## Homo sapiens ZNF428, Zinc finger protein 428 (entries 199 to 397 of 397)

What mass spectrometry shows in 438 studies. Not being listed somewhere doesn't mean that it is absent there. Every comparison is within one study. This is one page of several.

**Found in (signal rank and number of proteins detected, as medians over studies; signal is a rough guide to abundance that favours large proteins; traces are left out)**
- iPSC-derived macrophages  rank 4500 of 9100 (1 study)
- medulloblastoma tumor  rank 4300 of 8300 (1 study)
- colorectal tumor  rank 4700 of 10000 (1 study)
- interventricular septum  rank 3500 of 5400 (1 study)
- 293T cells (Homo sapiens with Severe acute respiratory syndrome coronavirus 2)  rank 4100 of 7600 (1 study)
- PNT1A cells  rank 3400 of 5300 (1 study)
- AML cells  rank 3700 of 6000 (1 study)
- Burkitt lymphoma tumor  rank 3300 of 4900 (1 study)
- 293T cells  rank 4100 of 7600 (1 study)
- JeKo-1 cells  rank 3500 of 5500 (1 study)
- DAOY cells  rank 4000 of 7000 (1 study)
- tumor  rank 3800 of 6200 (1 study)
- hippocampus  rank 3300 of 4800 (3 studies, 2400 to 3400)
- T cells  rank 3500 of 5400 (1 study)
- myotubes  rank 3300 of 4800 (1 study)
- CaOV3 cells  rank 3500 of 5000 (1 study)
- COR-L24 cells  rank 4500 of 8500 (1 study)
- fibroblasts  rank 3800 of 6200 (2 studies, 3200 to 4400)
- 22Rv1 cells  rank 3700 of 5600 (4 studies, 1800 to 4500)
- PLB-985 cells  rank 3800 of 5900 (1 study)
- bone marrow mesenchymal stromal cells  rank 3800 of 5800 (1 study)
- differentiated neural progenitor cells  rank 3800 of 5900 (1 study)
- KG-1 cells  rank 3800 of 6000 (1 study)
- EOL-1 cells  rank 3800 of 5900 (1 study)
- LS180 cells  rank 5200 of 11000 (1 study)
- monocyte-derived macrophages  rank 3800 of 5800 (1 study)
- liver sinusoidal endothelial cells  rank 4100 of 6800 (1 study)
- PC-3 cells  rank 4300 of 7500 (3 studies, 2900 to 4600)
- NB1 cells  rank 4600 of 8300 (2 studies, 4300 to 4900)
- TT cells  rank 4500 of 8100 (1 study)
- ovarian tumor  rank 4300 of 7300 (3 studies, 3100 to 4500)
- TEX cells  rank 4100 of 6800 (1 study)
- CD8+ CAR-T cells  rank 4000 of 6400 (1 study)
- U-87 MG cells  rank 4500 of 7900 (2 studies, 3900 to 5200)
- SaOS-2 cells  rank 4300 of 7000 (1 study)
- colorectal cancer organoids  rank 4200 of 6400 (1 study)
- MFM223 and MDA-MB-231 cells  rank 4300 of 6900 (1 study)
- germinal vesicle oocytes  rank 4000 of 6000 (1 study)
- SD-1 cells  rank 3900 of 5700 (1 study)
- SEM cells  rank 4700 of 8100 (1 study)
- iPSC-derived retinal pigment epithelium  rank 4600 of 7600 (1 study)
- NB4 cells  rank 4100 of 6000 (1 study)
- Caco-2 cells  rank 4200 of 6300 (2 studies, 3600 to 4800)
- SIG-M5 cells  rank 4100 of 5800 (1 study)
- embryoid bodies  rank 5100 of 9000 (1 study)
- WM239A cells  rank 4500 of 7200 (1 study)
- ARPE-19 cells  rank 4900 of 8300 (1 study)
- MCF7 and T47D cells  rank 4600 of 7400 (1 study)
- SK-MEL-147 cells  rank 4800 of 8000 (1 study)
- OCI-AML2 cells  rank 4200 of 6100 (1 study)
- prostate cancer organoids  rank 4600 of 7100 (1 study)
- Huh7 cells (Homo sapiens with Severe acute respiratory syndrome coronavirus 2)  rank 4800 of 7600 (1 study)
- LP-1 cells  rank 5000 of 8100 (1 study)
- gastric cancer cell lines  rank 4800 of 7500 (1 study)
- Calu-3 cells  rank 4800 of 7400 (2 studies, 4800 to 4900)
- BLM cells  rank 4900 of 7700 (1 study)
- Caco-2 cells (Homo sapiens with Severe acute respiratory syndrome coronavirus 2)  rank 4800 of 7400 (1 study)
- GAMG cells  rank 4800 of 7400 (1 study)
- SW1990 cells  rank 4700 of 7000 (1 study)
- articular chondrocytes  rank 4900 of 7200 (1 study)
- MDA-MB-468 cells  rank 5400 of 8800 (2 studies, 4200 to 6500)
- D283 Med cells  rank 5700 of 9600 (1 study)
- RKO cells  rank 5000 of 7400 (1 study)
- foreskin fibroblasts  rank 5700 of 9000 (1 study)
- iPSC-derived neuronal cells  rank 5300 of 7600 (1 study)
- HT-1080 cells  rank 5700 of 8200 (1 study)
- SNU-C5 cells (Homo sapiens with Escherichia coli)  rank 6000 of 9100 (1 study)
- cultured cancer cells  rank 5800 of 8300 (1 study)
- kidney tubular epithelial cells  rank 6400 of 9200 (1 study)

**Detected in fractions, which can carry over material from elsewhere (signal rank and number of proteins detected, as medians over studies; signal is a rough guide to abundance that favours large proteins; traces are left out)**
- iPSC-derived motor neurons, synaptosomes  rank 370 of 3300 (1 study)
- SW480 cells, culture medium  rank 920 of 5100 (1 study)
- retina, lysis buffer extract  rank 1000 of 4400 (1 study)
- MDA-MB-231 cells, membranes  rank 1200 of 4300 (1 study)

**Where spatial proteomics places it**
- cytosol  U2OS cells, Flp-In 293 cells, HEK293 cells, SGBS adipocytes, SGBS preadipocytes, iNeurons, A549 cells

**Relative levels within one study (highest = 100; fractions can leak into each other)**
- bone cancer cell lines 100, prostate cancer cell lines 75, endometrium cancer cell lines 59, autonomic ganglia cancer cell lines 48, down to thyroid cancer cells 19
- HCC1187 cells 100, MCF7 cells 96, BT-549 cells 86, LCC2 cells 81, down to HCC1937 cells 49
- CAL-51 cells 100, MCF7 cells 91, HCC1143 cells 73, MDA-MB-157 cells 69, down to HCC1419 cells 47
- cortical neurons 100, neural progenitor cells 32, induced pluripotent stem cells 13
- Kasumi-1 cells 100, U-937 cells 80, KG-1a cells 77, RS4;11 cells 73, down to SKM-1 cells 16
- SK-MEL-1 cells 100, SH-4 cells 69, SK-MEL-3 cells 65, RPMI-7951 cells 52, down to A375 cells 15
- COR-L24 cells 100, TT cells 92, KYSE-270 cells 32, SU.86.86 cells 23
- Jurkat cells 100, HEK293T cells 86, SK-N-AS cells 41, CAL-33 cells 8
- Hep3B cells 100, Huh7 cells 97, SNU-182 cells 92, HLE cells 58, down to HuH-6 cells 24
- NCI-H2030 cells 100, Jurkat cells 95, LPS141 cells 69, K562 cells 65, down to A431 cells 35
- Hep3B cells 100, Huh7 cells 98, SNU-182 cells 92, PH5CH-LTm cells 89, down to Huh-6 cells 24
- NCI-H23 cells culture medium 100, NCI-H1975 cells culture medium 22, NCI-H1437 cells culture medium 14
- SH-SY5Y cells 100, NLF cells 52, NBL-S cells 40
- fractions of neural stem cells: nucleus 100, whole 10, cytosol 8

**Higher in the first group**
- doxycycline-induced EWSR1-FLI1 knockdown vs untreated — human A673 Ewing sarcoma cells with doxycycline-inducible EWSR1-FLI1 shRNA — 1.7× (n=3)
- triple-negative breast tumor vs matched adjacent non-tumor tissue — surgically resected breast tissue from patients with triple-negative breast cancer — 2× (n=9)
- BT-549 triple-negative breast cancer cells vs non-tumorigenic MCF-10A cells — human BT-549 breast cancer cells vs human MCF-10A breast epithelial cells — 5.6× (n=9)
- neurons vs neural progenitor cells — cortical neurons differentiated from human induced pluripotent stem cells vs neural progenitor cells differentiated from human induced pluripotent stem cells — 3× (n=6)
- embryoid bodies vs iPSCs — embryoid bodies differentiated from human hi12 iPSCs vs human hi12 induced pluripotent stem cells — 1.9× (n=3)
- doxycycline-induced EWSR1-FLI1 knockdown vs untreated — human EW-7 Ewing sarcoma cells with doxycycline-inducible EWSR1-FLI1 shRNA — 1.9× (n=3)
- invasive carcinoma vs FOXJ1-negative epithelium — laser-microdissected epithelial cells from human fallopian tube lesions and high-grade serous carcinoma — 1.6× (n=6)
- Alzheimer's disease (Braak 4-6) vs non-demented controls (Braak 0-3) — frontal cortex tissue homogenates from human donors — 1.9× (n=30)
- YRDC knockdown vs control knockdown, both in high threonine medium — human GSC456 glioblastoma stem cells — 1.3× (n=4)
- AAV5 triple transfection (72 h) vs mock transfection — human FreeStyle 293-F (HEK293) suspension cells — 1.5× (n=3)
- chronic heat stress 39 °C for 1 day vs 37 °C, wild type — human HEK293T cells — 1.6× (n=3)
- cPDS vs untreated — human HEK293T cells — 1.6× (n=5)
- Inflachromene (5 days) vs untreated — proliferative early-passage human IMR90 lung fibroblasts — 1.7× (n=3)
- Ngn2-induced neurons (18 days) vs hiPSCs — human hiPSC-derived Ngn2-induced neurons vs human hiPSCs — 3.1× (n=2)
- 9 days of differentiation vs undifferentiated iPSCs — human iPSC-derived NGN2-induced glial-free excitatory neurons (igNeurons) differentiated from iPSCs — 4.2× (n=3)
- day 40 neurons vs undifferentiated iPSCs — human iPSC-derived NGN2-induced glial-free excitatory neurons (igNeurons) differentiated from iPSCs — 2.1× (n=3)
- day 7 of neuronal induction vs undifferentiated iPSCs — human iPSC-derived cells carrying doxycycline-inducible NGN2, cultured feeder-free — 4.8× (n=3)
- day 14 of neuronal induction vs undifferentiated iPSCs — human iPSC-derived cells carrying doxycycline-inducible NGN2, cultured feeder-free — 4.6× (n=3)
- iPSC 201B7 vs parental dermal fibroblasts — human induced pluripotent stem cells 201B7 vs human dermal fibroblasts HDF1388 in culture — 1.9× (n=3)
- passage 0 vs day 17 of differentiation — human induced pluripotent stem cells differentiated into keratinocytes in culture — 2.2× (n=5)
- day 3 of neuronal differentiation vs undifferentiated iPSCs — human KOLF2.1J iPSCs differentiated into neurons in culture — 1.9× (n=5)
- day 7 of neuronal differentiation vs undifferentiated iPSCs — human KOLF2.1J iPSCs differentiated into neurons in culture — 2.1× (n=5)
- day 10 of neuronal differentiation vs undifferentiated iPSCs — human KOLF2.1J iPSCs differentiated into neurons in culture — 3.2× (n=5)
- day 14 of neuronal differentiation vs undifferentiated iPSCs — human KOLF2.1J iPSCs differentiated into neurons in culture — 3.4× (n=5); this study has 2 more such comparisons
- day 3 vs day 0 of doxycycline-induced NGN3 differentiation — human NGN3-inducible iPSC-derived neurons (NGN3m line) differentiated in culture — 1.9× (n=3)
- day 5 vs day 0 of doxycycline-induced NGN3 differentiation — human NGN3-inducible iPSC-derived neurons (NGN3m line) differentiated in culture — 2.7× (n=3)
- hepatocellular carcinoma tumor vs adjacent non-tumor tissue — liver tissue from patients with hepatocellular carcinoma — 1.6× (n=124)
- day 15 of differentiation vs day 0, wild type — human LUHMES cells differentiated towards neurons in culture — 2.7× (n=3)
- large cell neuroendocrine carcinoma vs adenocarcinoma — early-stage non-small cell lung cancer tumours — 1.9× (n=10)
- STARD7 shRNA knockdown vs control shRNA — human MCF7 breast cancer cells — 1.5× (n=3)
- MDA-MB-231 triple-negative breast cancer cells vs non-tumorigenic MCF-10A cells — human MDA-MB-231 breast cancer cells vs human MCF-10A breast epithelial cells — 4.1× (n=9)
- formalin-fixed paraffin-embedded vs fresh frozen preservation — WHO grade I meningioma tumour tissue from patients — 1.5× (n=8)
- IGF1 supplementation vs none, day 7 of differentiation — primary human myotubes differentiated in culture from skeletal muscle myoblasts in serum-free medium — 1.5× (n=4)
- neural progenitor cells vs pluripotent stem cells — neural progenitor cells differentiated from human induced pluripotent stem cells vs human induced pluripotent stem cells — 2.5× (n=6)
- day 21 neural stem cells vs day 0 iPSCs — 3D neural stem cell spheroids derived from human SBAD2 iPSCs by neural induction vs human SBAD2 induced pluripotent stem cells — quantified only in D21 control (n=5)
- 5 uM brequinar (24 h) vs DMSO — human PaTu-8988T pancreatic cancer cells — 1.9× (n=3)
- doxycycline-induced EWSR1-FLI1 knockdown vs untreated — human POE Ewing sarcoma cells with doxycycline-inducible EWSR1-FLI1 shRNA — 1.6× (n=3)
- 10 µM TBBPS vs DMSO (8 days) — in vitro differentiated human SGBS adipocytes — 2.3× (n=4)
- retinoic acid (7 days) vs vehicle — human SH-SY5Y neuroblastoma cells — 1.6× (n=3)
- differentiated vs undifferentiated, wild type — human SH-SY5Y neuroblastoma cells — 5.1× (n=3)
- doxycycline-induced EWSR1-FLI1 knockdown vs untreated — human SK-ES-1 Ewing sarcoma cells with doxycycline-inducible EWSR1-FLI1 shRNA — 1.5× (n=3)
- MZ1-resistant vs parental — human SUM159 breast cancer cells — 1.6× (n=4)
- TA shRNA knockdown vs no knockdown, both with doxycycline for 9 days — human WaGa Merkel cell carcinoma cells — 4.3× (n=3)

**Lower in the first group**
- CR-1-31-B (10 nM, 36 h) vs DMSO — human A375 melanoma cells — 1.8× (n=4)
- influenza A virus infection (18 h) vs mock — human A549 cells — 4.5× (n=3)
- TNFa-mix vs untreated — human Caco-2 cells — 1.7× (n=6)
- 60 days of differentiation vs undifferentiated stem cells — human neocortex-derived neuroepithelial stem cell cultures — 34× (n=3)
- 90 days of differentiation vs undifferentiated stem cells — human neocortex-derived neuroepithelial stem cell cultures — 2.5× (n=3)
- 120 days of differentiation vs undifferentiated stem cells — human neocortex-derived neuroepithelial stem cell cultures — 1.7× (n=2)
- 5 µM FRB44 vs untreated — patient-derived GNS166 glioma stem cells cultured as adherent neural stem cell cultures — 2.2× (n=4)
- 5 µM FRB56 vs untreated — patient-derived GNS166 glioma stem cells cultured as adherent neural stem cell cultures — 2.1× (n=4)
- BRG1 knockout after 8 months vs early time point — human HCT116 colorectal cancer cells — 1.5× (n=2)
- FLAG-UPF3A overexpression vs wild type — human HEK293 cells — quantified only in wild type (n=4)
- DMAC1 knockout vs wild type — human HEK293T cells — 1.7× (n=3)
- MG132 vs DMSO in complete medium — human HEK293T cells — 2.1× (n=4)
- MLN4924 vs DMSO in complete medium — human HEK293T cells — 1.6× (n=4)
- MG132 vs DMSO in cysteine-free medium — human HEK293T cells — 1.8× (n=4)
- 10 mM FAC with copper vs untreated — human Huh7 hepatoma cells — 1.7× (n=4)
- 10 mM FAC with copper vs 10 mM FAC alone — human Huh7 hepatoma cells — 1.6× (n=4)
- day 17 of differentiation vs day 0 — human induced pluripotent stem cells differentiated into keratinocytes in culture — 2.1× (n=5)
- HSV-1 (MOI 1, 5 days) vs mock infection — human iPSC-derived (KOLF2.1J) neurons differentiated for 21 days — 2.3× (n=3)
- day 17 of differentiation vs day 0 iPSCs — human Ff-I01 iPSCs differentiated into hepatocyte-like cells in 2D culture — 3× (n=2)
- day 21 of differentiation vs day 0 iPSCs — human Ff-I01 iPSCs differentiated into hepatocyte-like cells in 2D culture — 2.3× (n=3)
- 10-fold excess cysteine vs complete medium (24 h) — human K562 cells — 1.7× (n=4)
- hypoxia (1% O2, 48 h) vs normoxia at day 20 — iPSC-derived kidney organoids at day 20 of differentiation — 3.2× (n=4)
- differentiation day 4 (96 h) vs proliferating myoblasts (day -1) — immortalized human KM155C25 skeletal muscle satellite cells — 1.3× (n=3)
- compound T (48 h) vs DMSO — human LNCaP cells — 2.6× (n=3)
- palbociclib (7 days) vs DMSO, in serum-containing medium — human MDA-MB-231 breast cancer cells — 1.8× (n=2)
- palbociclib (7 days) vs DMSO, serum-free medium for the last 24 h — human MDA-MB-231 breast cancer cells — 1.5× (n=3)
- TR-57 (150 nM, 48 h) vs DMSO vehicle — human MDA-MB-231 triple-negative breast cancer cells — 2.5× (n=11)
- WEHI-092 (6 h) vs DMSO — human MDA-MB-231 breast cancer cells — 1.7× (n=5)
- FT709 (10 µM, 24 h) vs DMSO — human MiaPaCa-2 pancreatic cancer cells — 1.5× (n=6)
- WEHI-092 (10 µM, 24 h) vs DMSO — human MiaPaCa-2 pancreatic cancer cells — 1.8× (n=5)
- E14 (1 µM, 18 h) vs DMSO — human MM.1S multiple myeloma cells — 2.3× (n=4)
- CDS2 knockout vs control sgRNA — human NCI-H2030 lung cancer cells — 1.5× (n=4)
- compound T (48 h) vs DMSO — human NCI-H660 cells — 2.1× (n=3)
- BCL2 inhibitor (72 h) vs DMSO — human high-grade serous ovarian cancer cells — 2.3× (n=3)
- JWJ-01-306 (5 days) vs DMSO — human pancreatic ductal adenocarcinoma cells — 2.1× (n=3)
- sotorasib plus JWJ-01-306 vs sotorasib alone (5 days) — human pancreatic ductal adenocarcinoma cells — 1.7× (n=3)
- day 59 duct-like organoids vs day 13 pancreatic progenitors — pancreatic cells differentiated in vitro from human embryonic stem cell line HUES8 — 1.9× (n=3)
- compound T (48 h) vs DMSO — human PC3 cells — 5.1× (n=3)
- olaparib plus abiraterone (24 h) vs untreated — patient-derived organoids from metastatic prostate cancer (line B110L) — 1.6× (n=2)
- olaparib plus abiraterone vs olaparib alone (24 h) — patient-derived organoids from metastatic prostate cancer (line B110L) — 1.9× (n=2)
- retinoic acid in 10% FBS for 6 days vs undifferentiated — human SH-SY5Y neuroblastoma cells — 1.9× (n=3)
- retinoic acid then retinoic acid plus TPA in 10% FBS for 6 days vs undifferentiated — human SH-SY5Y neuroblastoma cells — 2.3× (n=3)
- hypoxia vs normoxia, both at pH 6.4 — human SW1222 colorectal cancer cells — 2.8× (n=3)
- acidic pH 6.4 vs pH 7.4, both in hypoxia — human SW1222 colorectal cancer cells — 5.5× (n=3)
- SW620 vs SW480 cells — human SW620 colorectal adenocarcinoma cells vs human SW480 colorectal adenocarcinoma cells — 1.9× (n=3)
- 2% DMSO vs N2B27 medium without DMSO — human naive pluripotent stem cells differentiated in 2D culture toward trophectoderm — 1.6×
- temozolomide for 6 days vs untreated — human U251 glioblastoma cells under continuous temozolomide treatment — 1.7× (n=5)
- TNF plus Smac mimetic plus IDN-6556 (7 h) vs untreated — culture supernatant of human U937 cells — 1.7× (n=4)
- TBXT-inhibiting DARPin D4 vs control DARPin E3_5, both with non-targeting sgRNA — human UM-Chor1 chordoma cells expressing Cas9 — 1.9× (n=3)

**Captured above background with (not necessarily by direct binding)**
- KRAS G12V PhastID pull-down vs no-bait control — PhastID proximity-labeling streptavidin pull-downs from human A549 cells — quantified only in KRAS G12V bait (n=3)
- His-VAPA pull-down vs His-GFP alone — His-tag pull-downs from cultured human cells — quantified only in VAPA bait (n=4)
- organic solvent extraction of cross-linked nucleic acid-protein complexes vs total cell lysate — human 293T cells — 6× (n=3)
- AFG3L2 E408Q-His pull-down vs cells without His-tagged bait — anti-His pull-downs from human HEK293T Flp-In T-REx cells after DSP cross-linking and digitonin lysis — 2.3× (n=4)

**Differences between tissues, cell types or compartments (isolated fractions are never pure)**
- nucleus vs cytosol, resting cells — Homo sapiens CD4+ T cells — 1.9× lower (n=3)
- membrane/organelle fraction vs cytosol, resting cells — Homo sapiens CD4+ T cells — 1.7× lower (n=3)
- immortalized HCMEC/D3 cells vs primary HBMVEC — Homo sapiens — 1.8× lower (n=3)
- KURAMOCHI vs OVSAHO cells — Homo sapiens — 3.2× higher (n=6)
- KURAMOCHI vs NIHOVCAR3 cells — Homo sapiens — 3.8× higher (n=6)
- KURAMOCHI vs CAOV3 cells — Homo sapiens — 1.6× higher (n=6)
- MCF-7 vs HEK293 cells — Homo sapiens — 2.3× lower (n=3)
- nucleus vs whole cell input — human neural stem cells — 9.8× higher (n=4)
- nucleus vs cytosol — human neural stem cells — 12× higher (n=4)
- hSYN1::dTomato+ neurons vs SOX2::EGFP+ progenitors at day 120 — Homo sapiens — 1.4× higher (n=3)

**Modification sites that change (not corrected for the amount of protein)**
- S99 phosphorylation (Q96B54): vincristine vs untreated — human BE(2)-C MYCN-amplified neuroblastoma cells — 4.8× higher (n=3)
- S99 phosphorylation (Q96B54): 10% serum (10 min) vs untreated — human ML-1 cells — 4.1× lower (n=4)
- T108 phosphorylation (Q96B54): 10% serum (10 min) vs untreated — human HaCaT cells — 4.3× lower (n=4)
- T108 phosphorylation (Q96B54): cisplatin for 24 h vs untreated, V5-CT45 cells — human OVCAR5 ovarian cancer cells — quantified only in CT45 cisplatin 24h (n=4)
- T108 phosphorylation (Q96B54): 10 µM ALGERNON (72 h) vs untreated — human U251 glioblastoma cells — 3.5× higher (n=4)